== Protein abundance in Trypanosoma cruzi CL Brener trypomastigotes (rows 1–244 of 3429) ==

Trypomastigotes are the non-dividing, motile and infective form of Trypanosoma cruzi that is released from infected mammalian cells and circulates in the blood. Parasites of the CL Brener clone were analysed by label-free data-independent acquisition. The search included the human proteome so that proteins from the host cells used to produce the parasites could be set aside, and only parasite proteins are reported.

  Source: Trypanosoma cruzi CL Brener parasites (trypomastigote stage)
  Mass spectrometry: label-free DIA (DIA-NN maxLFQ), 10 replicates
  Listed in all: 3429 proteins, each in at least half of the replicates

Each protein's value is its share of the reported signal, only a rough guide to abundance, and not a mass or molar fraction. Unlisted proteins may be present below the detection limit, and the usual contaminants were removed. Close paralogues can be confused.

Tc00.1047053506563.40 (Tubulin beta chain): 4.5%; Tc00.1047053511369.10 (Elongation factor 1-alpha): 2.7%; Tc00.1047053411235.9 (Tubulin alpha chain): 2.3%; Tc00.1047053507941.150 (Histone H4): 2%; Tc00.1047053511635.20 (Histone H2B): 1.8%; Tc00.1047053508209.120 (10 kDa heat shock protein, putative): 1.8%; Tc00.1047053511211.160 (Heat shock protein 70 (HSP70), putative): 1.6%; Tc00.1047053508321.21 (Histone H2A): 1.6%; Tc00.1047053503925.10 (Uncharacterized protein): 1.3%; Tc00.1047053508577.70 (PH domain-containing protein): 1.3%; Tc00.1047053508461.80 (Prostaglandin F2alpha synthase): 1.2%; Tc00.1047053507641.290 (Chaperonin HSP60, mitochondrial): 0.98%; Tc00.1047053510837.20 (Glutamamyl carboxypeptidase, putative): 0.75%; Tc00.1047053507891.29 (Flagellar calcium-binding protein, putative): 0.72%; Tc00.1047053507713.30 (Heat shock protein 85, putative): 0.69%; Tc00.1047053510099.120 (D-isomer specific 2-hydroxyacid dehydrogenase-protein, putative): 0.68%; Tc00.1047053510963.90 (Elongation factor 2, putative): 0.67%; Tc00.1047053508413.68 (Kinetoplastid membrane protein KMP-11): 0.67%; Tc00.1047053506201.39 (25 kDa translation elongation factor 1-beta, putative): 0.58%; Tc00.1047053506977.60 (MICOS complex subunit MIC10): 0.57%; Tc00.1047053507153.30 (Dispersed gene family protein 1 (DGF-1), putative): 0.57%; Tc00.1047053504105.140 (phosphopyruvate hydratase): 0.54%; Tc00.1047053506983.39 (Calpain-like cysteine peptidase, putative): 0.53%; Tc00.1047053510101.140 (Pyruvate, phosphate dikinase): 0.53%.
Tc00.1047053507259.10 (thioredoxin-dependent peroxiredoxin): 0.52%; Tc00.1047053507601.150 (Histone H4): 0.51%; Tc00.1047053507883.109 (Malate dehydrogenase): 0.49%; Tc00.1047053510749.74 (SET domain-containing protein): 0.49%; Tc00.1047053506925.300 (Peptidyl-prolyl cis-trans isomerase): 0.48%; Tc00.1047053506585.40 (Glucose-regulated protein 78, putative): 0.46%; Tc00.1047053508111.30 (Glutamate dehydrogenase): 0.45%; Tc00.1047053508693.50 (Amidinotransferase): 0.44%; Tc00.1047053506943.50 (Glyceraldehyde-3-phosphate dehydrogenase): 0.42%; Tc00.1047053507029.30 (Heat shock 70 kDa protein, mitochondrial, putative): 0.42%; Tc00.1047053507015.10 (Retrotransposon hot spot (RHS) protein, putative): 0.41%; Tc00.1047053510187.30 (Tyrosine aminotransferase): 0.41%; Tc00.1047053507669.139 (Uncharacterized protein): 0.4%; Tc00.1047053511211.170 (Heat shock protein 70 (HSP70), putative): 0.38%; Tc00.1047053507447.19 (Microtubule-associated protein, putative): 0.36%; Tc00.1047053506925.120 (Eukaryotic translation initiation factor 5A): 0.33%; Tc00.1047053506211.160 (ADP/ATP translocase): 0.33%; Tc00.1047053510163.20 (Elongation factor 1-gamma (EF-1-gamma), putative): 0.33%; Tc00.1047053504103.50 (t-SNARE coiled-coil homology domain-containing protein): 0.31%; Tc00.1047053506435.450 (Nucleotide exchange factor Fes1 domain-containing protein): 0.3%; Tc00.1047053507993.70 (Uncharacterized protein): 0.29%; Tc00.1047053510669.20 (Gim5A protein, putative): 0.29%; Tc00.1047053511585.190 (Probable eukaryotic initiation factor 4A): 0.28%; Tc00.1047053506337.180 (TPR-repeat protein): 0.27%.
Tc00.1047053505985.9 (Calpain cysteine peptidase, putative): 0.27%; Tc00.1047053509997.30 (Tryparedoxin, putative): 0.27%; Tc00.1047053509105.70 (Thiol-dependent reductase 1, putative): 0.27%; Tc00.1047053511573.58 (Nucleolar protein 56): 0.25%; Tc00.1047053508741.229 (Mitochondrial outer membrane protein porin): 0.24%; Tc00.1047053509617.20 (Paraflagellar rod protein 3, putative): 0.23%; Tc00.1047053506635.130 (P25-alpha): 0.23%; Tc00.1047053511367.360 (Elongation factor 1-alpha): 0.22%; Tc00.1047053508707.200 (Nucleoside diphosphate kinase): 0.22%; Tc00.1047053510301.20 (Fructose-bisphosphate aldolase): 0.22%; Tc00.1047053510257.80 (Peptidase M20/M25/M40, putative): 0.21%; Tc00.1047053511229.50 (Adenosylhomocysteinase): 0.21%; Tc00.1047053511391.120 (Glutamamyl carboxypeptidase, putative): 0.2%; Tc00.1047053511385.30 (H(+)-exporting diphosphatase): 0.2%; Tc00.1047053510029.70 (40S ribosomal protein S13, putative): 0.2%; Tc00.1047053510395.10 (ATP synthase, alpha chain, mitochondrial, putative): 0.2%; Tc00.1047053507241.30 (Arginine kinase, putative): 0.19%; Tc00.1047053508959.4 (Cytochrome c, putative): 0.19%; Tc00.1047053509499.14 (thioredoxin-dependent peroxiredoxin): 0.19%; Tc00.1047053504163.30 (Small ribosomal subunit protein uS4): 0.19%; Tc00.1047053509011.40 (Calreticulin): 0.18%; Tc00.1047053508851.180 (14-3-3 protein, putative): 0.17%; Tc00.1047053510877.40 (DNA/RNA-binding protein Alba-like domain-containing protein): 0.17%; Tc00.1047053503539.30 (GTP-binding nuclear protein): 0.17%.
Tc00.1047053511715.10 (Superoxide dismutase): 0.17%; Tc00.1047053506135.9 (Heat shock 70 kDa protein, putative): 0.17%; Tc00.1047053509233.180 (ATP synthase subunit beta): 0.17%; Tc00.1047053510945.70 (aspartate transaminase): 0.17%; Tc00.1047053504153.280 (Uncharacterized protein): 0.17%; Tc00.1047053508741.170 (Glycerate kinase): 0.17%; Tc00.1047053509551.70 (CS domain-containing protein): 0.17%; Tc00.1047053424123.20 (Paraflagellar rod component): 0.16%; Tc00.1047053506367.30 (acireductone dioxygenase (Fe(2+)-requiring)): 0.16%; Tc00.1047053506207.50 (IgE-dependent histamine-releasing factor, putative): 0.16%; Tc00.1047053506679.100 (40S ribosomal protein S18, putative): 0.15%; Tc00.1047053508737.80 (Mannosyltransferase-like protein, putative): 0.15%; Tc00.1047053503483.9 (Retrotransposon hot spot (RHS) protein, putative): 0.15%; Tc00.1047053508209.140 (protein disulfide-isomerase): 0.15%; Tc00.1047053511215.119 (69 kDa paraflagellar rod protein, putative): 0.15%; Tc00.1047053505183.30 (Malic enzyme): 0.15%; Tc00.1047053507547.90 (phosphoenolpyruvate carboxykinase (ATP)): 0.15%; Tc00.1047053509445.39 (Glutamate dehydrogenase, putative): 0.15%; Tc00.1047053507681.20 (Succinate--CoA ligase [ADP-forming] subunit beta, mitochondrial): 0.15%; Tc00.1047053506989.190 (Lipophosphoglycan biosynthetic protein, putative): 0.15%; Tc00.1047053510661.250 (plant cystathionine gamma-synthase): 0.15%; Tc00.1047053510425.19 (Small ribosomal subunit protein uS2): 0.15%; Tc00.1047053511293.69 (malate dehydrogenase): 0.15%; Tc00.1047053511167.90 (14-3-3 protein, putative): 0.14%.
Tc00.1047053506811.150 (RING-type domain-containing protein): 0.14%; Tc00.1047053509631.140 (Flagellar attachment zone protein 1): 0.14%; Tc00.1047053507689.30 (Glutamamyl carboxypeptidase, putative): 0.14%; Tc00.1047053511903.40 (Hydroxymethylglutaryl-coenzyme A synthase N-terminal domain-containing protein): 0.14%; Tc00.1047053505843.10 (Glutamate dehydrogenase, putative): 0.14%; Tc00.1047053511419.40 (Phosphoglycerate kinase): 0.14%; Tc00.1047053511051.70 (Aminopeptidase): 0.13%; Tc00.1047053509213.120 (Peptidase M20/M25/M40, putative): 0.13%; Tc00.1047053509695.170 (60S ribosomal protein L9, putative): 0.13%; Tc00.1047053504001.10 (DNA/RNA-binding protein Alba-like domain-containing protein): 0.13%; Tc00.1047053507927.60 (DJ-1/PfpI domain-containing protein): 0.13%; Tc00.1047053508461.140 (Polyadenylate-binding protein): 0.13%; Tc00.1047053510143.24 (Hsc70-interacting protein (Hip), putative): 0.13%; Tc00.1047053509003.30 (Calpain-like cysteine peptidase, putative): 0.13%; Tc00.1047053506391.10 (Calmodulin): 0.13%; Tc00.1047053507673.20 (60S ribosomal protein L13a, putative): 0.13%; Tc00.1047053508323.100 (I/6 autoantigen, putative): 0.13%; Tc00.1047053506247.220 (Histidine ammonia-lyase): 0.12%; Tc00.1047053509671.80 (60S ribosomal protein L5, putative): 0.12%; Tc00.1047053506959.30 (Probable eukaryotic initiation factor 4A): 0.12%; Tc00.1047053511815.170 (Uncharacterized protein): 0.12%; Tc00.1047053508707.310 (Uncharacterized protein): 0.12%; Tc00.1047053508319.40 (RNA helicase): 0.12%; Tc00.1047053509203.40 (Glycosomal membrane protein, putative): 0.12%.
Tc00.1047053510889.221 (Glucose-6-phosphate isomerase): 0.12%; Tc00.1047053509569.100 (Nucleoside phosphorylase, putative): 0.12%; Tc00.1047053507513.60 (40S ribosomal protein S16, putative): 0.12%; Tc00.1047053503635.59 (Small ribosomal subunit protein eS1A): 0.12%; Tc00.1047053511287.49 (9,11-endoperoxide prostaglandin H2 reductase): 0.12%; Tc00.1047053509335.10 (Retrotransposon hot spot (RHS) protein, putative): 0.12%; Tc00.1047053506297.330 (40S ribosomal protein S15a, putative): 0.12%; Tc00.1047053508799.240 (Aminopeptidase, putative): 0.11%; Tc00.1047053511181.50 (Mitochondrial processing peptidase, beta subunit, putative): 0.11%; Tc00.1047053508461.490 (60S ribosomal protein L23, putative): 0.11%; Tc00.1047053509215.40 (Peptidyl-prolyl cis-trans isomerase): 0.11%; Tc00.1047053507831.60 (Heat shock protein, putative): 0.11%; Tc00.1047053507689.40 (Glutamamyl carboxypeptidase, putative): 0.11%; Tc00.1047053507611.370 (Protein disulfide-isomerase): 0.11%; Tc00.1047053505683.10 (Methyltransferase): 0.11%; Tc00.1047053509683.117 (40S ribosomal protein S4): 0.11%; Tc00.1047053509769.30 (Metal ion binding protein): 0.11%; Tc00.1047053506963.10 (Ribosomal protein): 0.11%; Tc00.1047053511627.110 (Heat shock protein DnaJ, putative): 0.11%; Tc00.1047053511277.290 (Aconitate hydratase): 0.1%; Tc00.1047053510889.140 (Alanine aminotransferase, putative): 0.1%; Tc00.1047053511211.120 (Activated protein kinase C receptor homolog): 0.1%; Tc00.1047053511555.80 (Ribonucleoside-diphosphate reductase small chain, putative): 0.1%; Tc00.1047053508177.110 (cystathionine beta-synthase): 0.1%.
Tc00.1047053511277.460 (ATP12 chaperone protein): 0.1%; Tc00.1047053510823.40 (Uncharacterized protein): 0.1%; Tc00.1047053506925.319 (Isocitrate dehydrogenase [NADP]): 0.1%; Tc00.1047053510121.20 (Phosphotransferase): 0.1%; Tc00.1047053510855.10 (peptide-methionine (S)-S-oxide reductase): 0.1%; Tc00.1047053510571.30 (Actin, putative): 0.1%; Tc00.1047053506357.50 (Alcohol dehydrogenase 4): 0.1%; Tc00.1047053504153.310 (Heat shock protein, putative): 0.099%; Tc00.1047053503861.10 (Retrotransposon hot spot (RHS) protein, putative): 0.099%; Tc00.1047053511821.179 (Flagellar attachment zone protein 1 conserved domain-containing protein): 0.098%; Tc00.1047053504021.109 (40S ribosomal protein S3): 0.098%; Tc00.1047053510091.80 (Pyruvate dehydrogenase E1 component subunit beta): 0.098%; Tc00.1047053509767.170 (Short-chain dehydrogenase): 0.096%; Tc00.1047053505763.19 (Plasma membrane ATPase): 0.096%; Tc00.1047053504105.94 (40S ribosomal protein S25): 0.096%; Tc00.1047053503419.30 (Thiol-dependent reductase 1, putative): 0.094%; Tc00.1047053506885.70 (Polyadenylate-binding protein): 0.093%; Tc00.1047053508479.340 (Succinate--CoA ligase [ADP-forming] subunit alpha, mitochondrial): 0.093%; Tc00.1047053506593.30 (40S ribosomal protein S7): 0.093%; Tc00.1047053504423.30 (Flagellar attachment zone protein 1 conserved domain-containing protein): 0.092%; Tc00.1047053503679.10 (Aspartate aminotransferase): 0.092%; Tc00.1047053503555.30 (Trypanothione reductase): 0.091%; Tc00.1047053509001.40 (Calpain-like cysteine peptidase, putative): 0.091%; Tc00.1047053510729.160 (Uncharacterized protein): 0.09%.
Tc00.1047053507501.10 (Retrotransposon hot spot (RHS) protein, putative): 0.09%; Tc00.1047053511727.290 (RNA-binding protein, putative): 0.089%; Tc00.1047053510241.50 (60S ribosomal protein L10, putative): 0.089%; Tc00.1047053506529.430 (Alanine aminotransferase, putative): 0.089%; Tc00.1047053504121.30 (60S ribosomal protein L4, putative): 0.087%; Tc00.1047053509777.70 (Calcium-transporting ATPase): 0.086%; Tc00.1047053504001.20 (DNA/RNA-binding protein Alba-like domain-containing protein): 0.086%; Tc00.1047053510187.60 (Glyceraldehyde-3-phosphate dehydrogenase): 0.086%; Tc00.1047053508555.60 (Cytoskeleton-associated protein CAP5.5, putative): 0.085%; Tc00.1047053507251.20 (Ribosomal protein L21E (60S), putative): 0.084%; Tc00.1047053506529.508 (Glucose-6-phosphate isomerase): 0.084%; Tc00.1047053509733.170 (Transitional endoplasmic reticulum ATPase, putative): 0.084%; Tc00.1047053409117.20 (40S ribosomal protein S14, putative): 0.083%; Tc00.1047053511239.110 (Thioredoxin domain-containing protein): 0.083%; Tc00.1047053506213.120 (Probable eukaryotic initiation factor 4A): 0.083%; Tc00.1047053503477.20 (Transaldolase): 0.083%; Tc00.1047053504045.110 (urocanate hydratase): 0.082%; Tc00.1047053511025.110 (Dihydrolipoyl dehydrogenase): 0.082%; Tc00.1047053511807.250 (Uncharacterized protein): 0.082%; Tc00.1047053503935.20 (dihydrolipoyllysine-residue succinyltransferase): 0.081%; CYP51 (Sterol 14-alpha demethylase): 0.081%; Tc00.1047053506559.410 (Aminotransferase class IV): 0.081%; Tc00.1047053506605.120 (Thioredoxin domain-containing protein): 0.081%; Tc00.1047053508719.70 (Flagellum targeting protein kharon1): 0.081%.
Tc00.1047053508415.50 (ADP-ribosylation factor): 0.08%; Tc00.1047053511711.80 (Ras-related protein rab-2a, putative): 0.08%; Tc00.1047053506861.30 (40S ribosomal protein L14, putative): 0.08%; Tc00.1047053507081.130 (HpcH/HpaI aldolase/citrate lyase domain-containing protein): 0.08%; Tc00.1047053507519.110 (60S ribosomal protein L7, putative): 0.08%; Tc00.1047053503849.60 (fumarate reductase (NADH)): 0.079%; Tc00.1047053506297.240 (Pretranslocation protein, alpha subunit, putative): 0.079%; Tc00.1047053508719.30 (Uncharacterized protein): 0.079%; Tc00.1047053507649.80 (Nucleolar RNA-binding protein, putative): 0.078%; Tc00.1047053511025.70 (T-complex protein 1 subunit alpha): 0.078%; Tc00.1047053510247.10 (R27-2 protein, putative): 0.077%; Tc00.1047053510437.40 (Malate dehydrogenase): 0.077%; Tc00.1047053506275.20 (ATP-dependent protease subunit HslV): 0.077%; Tc00.1047053510535.100 (Cysteine peptidase C (CPC), putative): 0.077%; Tc00.1047053508821.40 (Saccharopine dehydrogenase NADP binding domain-containing protein): 0.077%; Tc00.1047053506753.230 (Uncharacterized protein): 0.077%; Tc00.1047053508153.280 (60S ribosomal protein L13): 0.076%; Tc00.1047053511729.60 (MORN repeat-containing protein 1): 0.076%; Tc00.1047053510759.120 (Reiske iron-sulfur protein, putative): 0.076%; Tc00.1047053505931.50 (Histone H3, putative): 0.076%; Tc00.1047053507555.80 (Retrotransposon hot spot (RHS) protein, putative): 0.075%; Tc00.1047053508899.54 (Uncharacterized protein): 0.075%; Tc00.1047053504013.100 (Ribosomal protein S19, putative): 0.075%; Tc00.1047053506945.160 (S-adenosylmethionine synthase): 0.075%.
Tc00.1047053506583.30 (Ubiquitin-like protein, putative): 0.074%; Tc00.1047053509551.30 (Mitochondrial phosphate transporter, putative): 0.073%; Tc00.1047053503855.20 (Spermidine synthase, putative): 0.073%; Tc00.1047053510663.70 (6-phosphogluconate dehydrogenase, decarboxylating): 0.073%; Tc00.1047053511465.10 (Proteasome activator protein PA26, putative): 0.072%; Tc00.1047053509463.30 (propanoyl-CoA C-acyltransferase): 0.072%; Tc00.1047053506625.240 (GRAM domain-containing protein): 0.072%; Tc00.1047053510767.20 (60S ribosomal protein l36, putative): 0.071%; Tc00.1047053511049.40 (leucine--tRNA ligase): 0.071%; Tc00.1047053506559.470 (Ribosomal protein L35A, putative): 0.071%; Tc00.1047053507167.20 (Retrotransposon hot spot (RHS) protein, putative): 0.07%; Tc00.1047053503611.20 (Ribosomal protein L24, putative): 0.069%; Tc00.1047053508503.20 (Cytochrome c oxidase subunit V, putative): 0.069%; Tc00.1047053506755.260 (Mitochondrial RNA-binding protein 2, putative): 0.069%; Tc00.1047053508357.90 (CCT-beta): 0.069%; Tc00.1047053505051.10 (RING-type domain-containing protein): 0.069%; Tc00.1047053506411.10 (Thimet oligopeptidase, putative): 0.069%; Tc00.1047053509837.10 (Uncharacterized protein): 0.068%; Tc00.1047053506529.360 (Cytochrome C oxidase subunit IV, putative): 0.068%; Tc00.1047053507993.390 (Pyruvate kinase): 0.067%; Tc00.1047053506399.30 (Calpain-like cysteine peptidase): 0.067%; Tc00.1047053506441.20 (C2 domain-containing protein): 0.067%; Tc00.1047053503617.40 (ATPase alpha subunit, putative): 0.067%; Tc00.1047053508323.60 (Centrin, putative): 0.067%.
Tc00.1047053508739.60 (Histone H4): 0.067%; Tc00.1047053511545.20 (Ribosomal protein L27, putative): 0.067%; Tc00.1047053508299.80 (threonine--tRNA ligase): 0.066%; Tc00.1047053503715.30 (Small GTP-binding protein Rab1, putative): 0.066%.

Tubulins, elongation factor 1-alpha and histones dominate, with the mitochondrial HSP10, a PH domain-containing protein and an uncharacterized protein also near the top. Flagellar calcium-binding protein and a DGF-1 family member rank highly, consistent with a flagellated, surface-active stage. Several proteins that are strongly enriched in amastigotes rank high, so these preparations from infected cell cultures evidently contain amastigotes as well as possible host material, and replicate preparations may differ in purity. Values are each protein's share of the total parasite protein signal, not absolute amounts.